Protein abundance in chromosome 3 euploid human lung epithelial cells (rows 1–238 of 8104)

This is the proteome of human lung epithelial cells from an isogenic model built to study chromosome 3 arm aneuploidy. Sister lines carry either a loss of the short arm (3p) or a gain of the long arm (3q). These cells keep a normal chromosome 3 and serve as the reference line. Whole-cell lysates were measured by label-free data-independent acquisition mass spectrometry.

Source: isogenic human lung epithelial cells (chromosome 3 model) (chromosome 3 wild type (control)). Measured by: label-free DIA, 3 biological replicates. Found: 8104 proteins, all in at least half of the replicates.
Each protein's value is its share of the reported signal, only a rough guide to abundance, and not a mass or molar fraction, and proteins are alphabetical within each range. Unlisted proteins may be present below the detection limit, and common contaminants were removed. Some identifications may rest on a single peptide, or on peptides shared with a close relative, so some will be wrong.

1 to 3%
  ACTB – Actin, cytoplasmic 1
  H2AC11 – Histone H2A type 1
  H4C1 – Histone H4
  VIM – Vimentin

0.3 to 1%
  ACTN1 – Alpha-actinin-1
  ANXA2 – Annexin A2
  EEF1A1 – Elongation factor 1-alpha 1
  ENO1 – Alpha-enolase
  H2BC12 – Histone H2B type 1-K
  H3C15 – Histone H3.2
  HSP90AB1 – Heat shock protein HSP 90-beta
  HSPA8 – Heat shock cognate 71 kDa protein
  KRT7 – Keratin, type II cytoskeletal 7
  NPM1 – Nucleophosmin
  PKM – Pyruvate kinase PKM
  PPIA – Peptidyl-prolyl cis-trans isomerase A
  RPS27A – Ubiquitin-ribosomal protein eS31 fusion protein
  S100A2 – Protein S100-A2
  S100A6 – Protein S100-A6
  TPI1 – Triosephosphate isomerase
  TUBA1A – Tubulin alpha-1A chain
  TUBB4B – Tubulin beta-4B chain

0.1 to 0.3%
  ACOT7 – Cytosolic acyl coenzyme A thioester hydrolase
  ACTG1 – Actin, cytoplasmic 2
  ACTN4 – Alpha-actinin-4
  AHCY – Adenosylhomocysteinase
  AHNAK – Neuroblast differentiation-associated protein AHNAK
  ALDOA – Fructose-bisphosphate aldolase A
  ALDOC – Fructose-bisphosphate aldolase C
  ANXA5 – Annexin A5
  ANXA8L1 – Annexin A8-like protein 1
  ATP5F1A – ATP synthase F(1) complex subunit alpha, mitochondrial
  ATP5F1B – ATP synthase F(1) complex subunit beta, mitochondrial
  CALM1 – Calmodulin-1
  CANX – Calnexin
  CFL1 – Cofilin-1
  CKMT1A – Creatine kinase U-type, mitochondrial
  CLTC – Clathrin heavy chain 1
  CNDP2 – Cytosolic non-specific dipeptidase
  CREBRF – CREB3 regulatory factor
  CSE1L – Exportin-2
  EEF1G – Elongation factor 1-gamma
  EEF2 – Elongation factor 2
  EFTUD2 – 116 kDa U5 small nuclear ribonucleoprotein component
  EIF4A1 – Eukaryotic initiation factor 4A-I
  EIF5A – Eukaryotic translation initiation factor 5A-1
  GAPDH – Glyceraldehyde-3-phosphate dehydrogenase
  GSTP1 – Glutathione S-transferase P
  H1-2 – Histone H1.2
  H1-5 – Histone H1.5
  HNRNPA1 – Heterogeneous nuclear ribonucleoprotein A1
  HNRNPA2B1 – Heterogeneous nuclear ribonucleoproteins A2/B1
  HNRNPC – Heterogeneous nuclear ribonucleoproteins C1/C2
  HNRNPH1 – Heterogeneous nuclear ribonucleoprotein H
  HNRNPK – Heterogeneous nuclear ribonucleoprotein K
  HNRNPU – Heterogeneous nuclear ribonucleoprotein U
  HSP90AA1 – Heat shock protein HSP 90-alpha
  HSP90B1 – Endoplasmin
  HSPA1A – Heat shock 70 kDa protein 1A
  HSPA5 – Endoplasmic reticulum chaperone BiP
  HSPA9 – Stress-70 protein, mitochondrial
  HSPB1 – Heat shock protein beta-1
  HSPD1 – 60 kDa heat shock protein, mitochondrial
  HSPE1 – 10 kDa heat shock protein, mitochondrial
  KRT19 – Keratin, type I cytoskeletal 19
  KRT8 – Keratin, type II cytoskeletal 8
  LDHA – L-lactate dehydrogenase A chain
  LDHB – L-lactate dehydrogenase B chain
  LMNA – Prelamin-A/C
  MACROH2A1 – Core histone macro-H2A.1
  MDH2 – Malate dehydrogenase, mitochondrial
  MIF – Macrophage migration inhibitory factor
  MT1X – Metallothionein-1X
  MYH9 – Myosin-9
  NCL – Nucleolin
  NME2 – Nucleoside diphosphate kinase B
  P4HB – Protein disulfide-isomerase
  PCBP1 – Poly(rC)-binding protein 1
  PCBP2 – Poly(rC)-binding protein 2
  PDIA3 – Protein disulfide-isomerase A3
  PFN1 – Profilin-1
  PGAM1 – Phosphoglycerate mutase 1
  PGK1 – Phosphoglycerate kinase 1
  PLEC – Plectin
  PRDX1 – Peroxiredoxin-1
  PRDX6 – Peroxiredoxin-6
  PTGES3 – Prostaglandin E synthase 3
  RACK1 – Small ribosomal subunit protein RACK1
  RAN – GTP-binding nuclear protein Ran
  RDX – Radixin
  RPL12 – Large ribosomal subunit protein uL11
  RPL13 – Large ribosomal subunit protein eL13
  RPL18 – Large ribosomal subunit protein eL18
  RPL22 – Large ribosomal subunit protein eL22
  RPL23 – Large ribosomal subunit protein uL14
  RPL23A – Large ribosomal subunit protein uL23
  RPL27 – Large ribosomal subunit protein eL27
  RPL27A – Large ribosomal subunit protein uL15
  RPL29 – Large ribosomal subunit protein eL29
  RPL3 – Large ribosomal subunit protein uL3
  RPL30 – Large ribosomal subunit protein eL30
  RPL35 – Large ribosomal subunit protein uL29
  RPL4 – Large ribosomal subunit protein uL4
  RPL6 – Large ribosomal subunit protein eL6
  RPL7 – Large ribosomal subunit protein uL30
  RPL7A – Large ribosomal subunit protein eL8
  RPLP0 – Large ribosomal subunit protein uL10
  RPS10 – Small ribosomal subunit protein eS10
  RPS14 – Small ribosomal subunit protein uS11
  RPS15A – Small ribosomal subunit protein uS8
  RPS18 – Small ribosomal subunit protein uS13
  RPS19 – Small ribosomal subunit protein eS19
  RPS2 – Small ribosomal subunit protein uS5
  RPS25 – Small ribosomal subunit protein eS25
  RPS3 – Small ribosomal subunit protein uS3
  RPS3A – Small ribosomal subunit protein eS1
  RPS6 – Small ribosomal subunit protein eS6
  RPS7 – Small ribosomal subunit protein eS7
  RPS8 – Small ribosomal subunit protein eS8
  RPS9 – Small ribosomal subunit protein uS4
  RPSA – Small ribosomal subunit protein uS2
  S100A10 – Protein S100-A10
  S100A11 – Protein S100-A11
  SET – Protein SET
  SFN – 14-3-3 protein sigma
  SLC25A3 – Solute carrier family 25 member 3
  SLC25A5 – ADP/ATP translocase 2
  SLC3A2 – Amino acid transporter heavy chain SLC3A2
  SRSF1 – Serine/arginine-rich splicing factor 1
  TAGLN2 – Transgelin-2
  TKT – Transketolase
  TPM4 – Tropomyosin alpha-4 chain
  TRIM28 – Transcription intermediary factor 1-beta
  TUBA4A – Tubulin alpha-4A chain
  TUBB – Tubulin beta chain
  TUBB6 – Tubulin beta-6 chain
  TXN – Thioredoxin
  UBA1 – Ubiquitin-like modifier-activating enzyme 1
  VDAC1 – Non-selective voltage-gated ion channel VDAC1
  YWHAB – 14-3-3 protein beta/alpha
  YWHAE – 14-3-3 protein epsilon
  YWHAZ – 14-3-3 protein zeta/delta

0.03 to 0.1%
  ACAT2 – Acetyl-CoA acetyltransferase, cytosolic
  ANXA1 – Annexin A1
  ARF3 – ADP-ribosylation factor 3
  ARPC4 – Actin-related protein 2/3 complex subunit 4
  ASNS – Asparagine synthetase [glutamine-hydrolyzing]
  C1QBP – Complement component 1 Q subcomponent-binding protein, mitochondrial
  CALR – Calreticulin
  CAP1 – Adenylyl cyclase-associated protein 1
  CCT3 – T-complex protein 1 subunit gamma
  CCT7 – T-complex protein 1 subunit eta
  CLIC1 – Chloride intracellular channel protein 1
  COL7A1 – Collagen alpha-1(VII) chain
  CYCS – Cytochrome c
  DDX39B – Spliceosome RNA helicase DDX39B
  DDX5 – Probable ATP-dependent RNA helicase DDX5
  DSG3 – Desmoglein-3
  EEF1B2 – Elongation factor 1-beta
  EEF1D – Elongation factor 1-delta
  EHBP1 – EH domain-binding protein 1
  EIF6 – Eukaryotic translation initiation factor 6
  ENO2 – Gamma-enolase
  FLNA – Filamin-A
  FLNB – Filamin-B
  FUBP1 – Far upstream element-binding protein 1
  GPI – Glucose-6-phosphate isomerase
  GPX1 – Glutathione peroxidase 1
  GSTO1 – Glutathione S-transferase omega-1
  H1-4 – Histone H1.4
  HNRNPA3 – Heterogeneous nuclear ribonucleoprotein A3
  HNRNPD – Heterogeneous nuclear ribonucleoprotein D0
  HNRNPM – Heterogeneous nuclear ribonucleoprotein M
  ILF2 – Interleukin enhancer-binding factor 2
  IMPDH2 – Inosine-5'-monophosphate dehydrogenase 2
  KRT18 – Keratin, type I cytoskeletal 18
  MDH1 – Malate dehydrogenase, cytoplasmic
  MSN – Moesin
  MYL12B – Myosin regulatory light chain 12B
  MYL6 – Myosin light polypeptide 6
  NAP1L1 – Nucleosome assembly protein 1-like 1
  NOC4L – Nucleolar complex protein 4 homolog
  NONO – Non-POU domain-containing octamer-binding protein
  NUCB1 – Nucleobindin-1
  PA2G4 – Proliferation-associated protein 2G4
  PARK7 – Parkinson disease protein 7
  PDIA6 – Protein disulfide-isomerase A6
  PGD – 6-phosphogluconate dehydrogenase, decarboxylating
  PHGDH – D-3-phosphoglycerate dehydrogenase
  PPIB – Peptidyl-prolyl cis-trans isomerase B
  PRDX2 – Peroxiredoxin-2
  PRDX5 – Peroxiredoxin-5, mitochondrial
  PTBP1 – Polypyrimidine tract-binding protein 1
  RALY – RNA-binding protein Raly
  RPL10 – Large ribosomal subunit protein uL16
  RPL10A – Large ribosomal subunit protein uL1
  RPL11 – Large ribosomal subunit protein uL5
  RPL13A – Large ribosomal subunit protein uL13
  RPL14 – Large ribosomal subunit protein eL14
  RPL15 – Large ribosomal subunit protein eL15
  RPL17 – Large ribosomal subunit protein uL22
  RPL18A – Large ribosomal subunit protein eL20
  RPL19 – Large ribosomal subunit protein eL19
  RPL24 – Large ribosomal subunit protein eL24
  RPL26 – Large ribosomal subunit protein uL24
  RPL28 – Large ribosomal subunit protein eL28
  RPL31 – Large ribosomal subunit protein eL31
  RPL34 – Large ribosomal subunit protein eL34
  RPL36 – Large ribosomal subunit protein eL36
  RPL8 – Large ribosomal subunit protein uL2
  RPL9 – Large ribosomal subunit protein uL6
  RPLP2 – Large ribosomal subunit protein P2
  RPS11 – Small ribosomal subunit protein uS17
  RPS12 – Small ribosomal subunit protein eS12
  RPS13 – Small ribosomal subunit protein uS15
  RPS16 – Small ribosomal subunit protein uS9
  RPS20 – Small ribosomal subunit protein uS10
  RPS21 – Small ribosomal subunit protein eS21
  RPS26 – Small ribosomal subunit protein eS26
  RPS28 – Small ribosomal subunit protein eS28
  RPS4X – Small ribosomal subunit protein eS4, X isoform
  RPS5 – Small ribosomal subunit protein uS7
  SERBP1 – SERPINE1 mRNA-binding protein 1
  SFPQ – Splicing factor, proline- and glutamine-rich
  SLC7A5 – Large neutral amino acids transporter small subunit 1
  SNRPD3 – Small nuclear ribonucleoprotein Sm D3
  SOD1 – Superoxide dismutase [Cu-Zn]
  SRSF3 – Serine/arginine-rich splicing factor 3
  STOM – Stomatin
  SYNCRIP – Heterogeneous nuclear ribonucleoprotein Q
  TMPO – Lamina-associated polypeptide 2, isoform alpha
  TMSB10 – Thymosin beta-10
  TUBB2A – Tubulin beta-2A chain
  UBE2V1 – Ubiquitin-conjugating enzyme E2 variant 1
  VAPA – Vesicle-associated membrane protein-associated protein A
  XRCC6 – X-ray repair cross-complementing protein 6
  YBX1 – Y-box-binding protein 1
  YWHAQ – 14-3-3 protein theta

Cytoskeletal actin, core histones, vimentin and tubulins top the list, alongside glycolytic enzymes and chaperones such as HSP90 and HSC70. The simple-epithelial keratins 7 and 19 appear together with vimentin, a mixed profile typical of cultured epithelial cells. Because the highly similar actin and HSP70 family members share peptides, their individual assignments are uncertain.